Sus scrofa FMC1 Protein FMC1 homolog

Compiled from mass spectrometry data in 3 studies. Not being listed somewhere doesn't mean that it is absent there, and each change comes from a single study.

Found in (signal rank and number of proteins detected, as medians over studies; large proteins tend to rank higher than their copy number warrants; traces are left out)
pancreatic ductal organoids [rank 2900 of 8300 (1 study)]
longissimus dorsi muscle [rank 3100 of 5100 (1 study)]
anterior pituitary cells [rank 4100 of 6400 (1 study)]